Drosophila melanogaster cg9143 – RNA helicase

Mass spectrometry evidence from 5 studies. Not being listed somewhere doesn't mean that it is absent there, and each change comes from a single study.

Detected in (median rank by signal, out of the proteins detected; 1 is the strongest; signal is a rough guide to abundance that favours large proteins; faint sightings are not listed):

  S2R+ cells [rank 1800 of 4200 (1 study)]
  prepupa [rank 3500 of 6900 (1 study)]
  larva [rank 3000 of 5000 (1 study)]

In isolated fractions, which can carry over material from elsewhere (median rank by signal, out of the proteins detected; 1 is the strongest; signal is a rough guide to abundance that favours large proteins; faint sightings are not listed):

  L2-4 cells, final pellet [rank 560 of 3300 (1 study)]
  embryo, nucleus [rank 720 of 3600 (1 study)]
  Kc167 cells, nucleus [rank 980 of 3600 (1 study)]